CEP112 Centrosomal protein of 112 kDa, Homo sapiens

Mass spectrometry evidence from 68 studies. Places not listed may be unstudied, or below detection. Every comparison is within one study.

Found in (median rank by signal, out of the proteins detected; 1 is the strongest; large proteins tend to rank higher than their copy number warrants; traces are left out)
  blastocyst  no. 42 of 5800 (1 study)
  germinal vesicle oocytes  no. 92 of 6000 (1 study)
  2-cell embryo  no. 240 of 6100 (1 study)
  RCC4 cells  no. 740 of 6300 (1 study)
  A375 cells  no. 3200 of 7900 (2 studies, 140 to 6200)
  T-ALL cells  no. 3400 of 7500 (1 study)
  MEL202 R625G-DEG cells  no. 3600 of 7900 (1 study)
  cerebral organoids  no. 2800 of 4400 (2 studies, 1500 to 4100)
  testis  no. 3200 of 5700 (1 study)
  HUVEC  no. 4100 of 8500 (1 study)
  HEK293T cells  no. 3900 of 7600 (5 studies, 970 to 5700)
  Ewing sarcoma cells  no. 3800 of 7300 (1 study)
  cardiac endothelial cells  no. 4200 of 8400 (1 study)
  iPSC-derived astrocytes (Homo sapiens with JC polyomavirus)  no. 4000 of 7600 (1 study)
  HEK293 cells  no. 4400 of 8700 (3 studies, 3200 to 6600)
  PANC-1 cells  no. 3800 of 5900 (1 study)
  liver endothelial cells  no. 4600 of 8400 (1 study)
  heart left ventricle  no. 3700 of 5500 (1 study)
  brain endothelial cells  no. 4700 of 8500 (1 study)
  kidney endothelial cells  no. 4700 of 8500 (1 study)
  lung endothelial cells  no. 4700 of 8500 (1 study)
  aortic endothelial cells  no. 4800 of 8600 (1 study)
  NCI-H292 cells  no. 4000 of 6000 (1 study)
  A549 cells  no. 4800 of 8100 (6 studies, 1500 to 6000)
  A549 cells (Homo sapiens with Influenza A virus)  no. 4900 of 8600 (3 studies, 3100 to 6300)
  blood outgrowth endothelial cells  no. 4900 of 8300 (1 study)
  HEK293 Flp-In cells  no. 5000 of 8400 (1 study)
  Jurkat cells  no. 4800 of 7700 (1 study)
  foreskin fibroblasts  no. 5200 of 9000 (1 study)
  HFFF-TERT fibroblasts (Homo sapiens with Vaccinia virus)  no. 4800 of 7200 (1 study)
  embryoid bodies  no. 5400 of 9000 (1 study)
  HFFF-TERT fibroblasts  no. 4800 of 7000 (1 study)
  iPSC-derived neuronal cells  no. 5000 of 7600 (1 study)
  GSC456 glioblastoma stem cells  no. 4900 of 7000 (1 study)
  HCT116 cells  no. 5800 of 9900 (2 studies, 5100 to 6500)
  LM2 cells  no. 5000 of 7100 (1 study)
  head and neck squamous cell carcinoma tumor  no. 5600 of 9200 (1 study)
  SH-SY5Y cells  no. 5900 of 9400 (2 studies, 5400 to 6400)
  embryonic stem cells  no. 5900 of 9300 (2 studies, 5400 to 6400)
  iPSC-derived cardiomyocytes  no. 6500 of 11000 (1 study)
  lentoid bodies  no. 5800 of 8700 (1 study)
  iPSC-derived neural cells  no. 5800 of 8300 (1 study)
  D283 Med cells  no. 6400 of 9600 (1 study)

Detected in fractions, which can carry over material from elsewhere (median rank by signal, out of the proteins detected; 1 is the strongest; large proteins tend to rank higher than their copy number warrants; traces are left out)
  MIA PaCa-2 cells, culture medium  no. 220 of 2500 (1 study)
  KE-37 cells, centrosomes  no. 590 of 3000 (1 study)

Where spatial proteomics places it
  cytosol, including cytoskeleton  HCC827 cells, NCI-H322 cells
  nucleus (UniProt gives cytoplasm and cytoskeleton)  U2OS cells
  centrosome  HEK293 cells

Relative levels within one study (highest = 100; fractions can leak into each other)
  autonomic ganglia cancer cell lines 100, soft tissue cancer cell lines 85, bone cancer cell lines 76, endometrium cancer cell lines 60, down to esophagus cancer cell lines 24
  MDA-MB-157 cells 100, HCC1143 cells 63, CAL-51 cells 26, SUM149PT cells 22, down to MCF7 cells 17
  MOLT-14 cells 100, ALL-SIL cells 52, RPMI-8402 cells 51, MOLT-13 cells 50, down to MOLT-16 cells 10
  fractions of neural stem cells: cytosol 100, whole 90, nucleus 27
  fractions of HEK293T cells: microsomes 100, whole 49, SEC61b-positive ER membrane vesicles 37

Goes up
  covalent PIN1 inhibitor CL71 vs DMSO [cultured human cells]: 1.3× (n=2)
  embryoid bodies vs iPSCs [embryoid bodies differentiated from human hi12 iPSCs vs human hi12 induced pluripotent stem cells]: 3.7× (n=3)
  auxin-induced UPF1 depletion (12 h) vs DMSO [human HCT116 cells with auxin-inducible degron-tagged UPF1]: 1.5× (n=3)
  day 2 vs day 0 of neuronal differentiation [H9 human embryonic stem cells differentiating into induced neurons by NGN2 induction]: 1.4× (n=2)
  day 4 vs day 0 of neuronal differentiation [H9 human embryonic stem cells differentiating into induced neurons by NGN2 induction]: 1.4× (n=2)
  day 6 vs day 0 of neuronal differentiation [H9 human embryonic stem cells differentiating into induced neurons by NGN2 induction]: 1.8× (n=2)
  day 8 vs day 0 of neuronal differentiation [H9 human embryonic stem cells differentiating into induced neurons by NGN2 induction]: 1.9× (n=2); this study has 2 more such comparisons
  palbociclib alone (enlarged) vs palbociclib plus Torin1 for 6 days [human RPE1 cells arrested in G1 with palbociclib]: 1.8× (n=3)
  enlarged cells vs contact-inhibited cells, both in palbociclib for 6 days [human RPE1 cells arrested in G1 with palbociclib]: 1.8× (n=3)
  heterozygous USP7 knockout vs wild type, differentiated [human SH-SY5Y neuroblastoma cells]: 1.9× (n=3)
  retinoic acid in 10% FBS for 6 days vs undifferentiated [human SH-SY5Y neuroblastoma cells]: 3.5× (n=3)
  retinoic acid then retinoic acid plus TPA in 10% FBS for 6 days vs undifferentiated [human SH-SY5Y neuroblastoma cells]: 4.4× (n=3)
  retinoic acid then retinoic acid plus TPA in 3% FBS for 6 days vs undifferentiated [human SH-SY5Y neuroblastoma cells]: 3.6× (n=3)

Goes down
  6 Gy irradiation (48 h) vs untreated, in PBRM1 knockout cells [human 1BR3-hTERT immortalized fibroblasts]: 1.5× (n=2)
  2-cell embryo vs germinal vesicle oocyte [human oocytes and preimplantation embryos from clinically discarded material]: 2.9× (n=2)
  KRAS G13D vs wild-type KRAS expression [human HEK293 Flp-In T-REx cells with tetracycline-induced KRAS-APEX2 fusion]: 2.3× (n=3)
  hypoxia (1% O2, 1 week) vs normoxia (21% O2) [human HEK293 wild-type cells]: 1.9× (n=3)
  day 11 of differentiation vs day 0 iPSCs [human Ff-I01 iPSCs differentiated into hepatocyte-like cells in 2D culture]: 1.3× (n=3)
  day 13 of differentiation vs day 0 iPSCs [human Ff-I01 iPSCs differentiated into hepatocyte-like cells in 2D culture]: 1.6× (n=3)
  day 17 of differentiation vs day 0 iPSCs [human Ff-I01 iPSCs differentiated into hepatocyte-like cells in 2D culture]: 2× (n=2)
  WEHI-092 (10 µM, 24 h) vs DMSO [human MDA-MB-231 breast cancer cells]: 1.7× (n=5)
  WEHI-092 (6 h) vs DMSO [human MDA-MB-231 breast cancer cells]: 2× (n=5)
  WEHI-092 (24 h) vs DMSO [human MDA-MB-231 breast cancer cells]: 1.7× (n=5)
  Pladienolide B (1.5 nM, 48 h) vs untreated [human SW620 colorectal adenocarcinoma cells]: 1.5× (n=3)

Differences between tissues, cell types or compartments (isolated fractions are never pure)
  microsomes vs cell lysate [human HEK293T cells expressing cleavable epitope-tagged SEC61b]: 1.6× higher (n=3)
  nucleus vs whole cell input [human neural stem cells]: 2.9× lower (n=4)
  nucleus vs cytosol [human neural stem cells]: 3.2× lower (n=4)

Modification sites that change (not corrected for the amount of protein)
  S151 phosphorylation (Q8N8E3): 10% serum (10 min) vs untreated [human ML-1 cells]: 3.7× higher (n=4)
  S171 and/or S173 phosphorylation (Q8N8E3): CT45 siRNA vs control siRNA, carboplatin [human 59M ovarian cancer cells]: 2.4× higher (n=4)
  S173 phosphorylation (Q8N8E3): cisplatin for 24 h vs untreated, V5 control cells [human OVCAR5 ovarian cancer cells]: quantified only in V5 cisplatin 24h (n=4)